# A0A287FPY6 (Serine hydroxymethyltransferase) in Hordeum vulgare

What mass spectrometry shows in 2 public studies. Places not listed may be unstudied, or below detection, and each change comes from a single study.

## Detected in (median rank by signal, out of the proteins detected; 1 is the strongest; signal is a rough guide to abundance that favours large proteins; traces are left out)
- root tip [no. 910 of 3900 (1 study)]
- root [no. 830 of 1900 (1 study)]
- shoot [no. 890 of 1800 (1 study)]

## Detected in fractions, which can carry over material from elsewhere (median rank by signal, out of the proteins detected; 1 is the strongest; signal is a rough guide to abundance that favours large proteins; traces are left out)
- root tip, chromosome-depleted fraction [no. 1000 of 4200 (1 study)]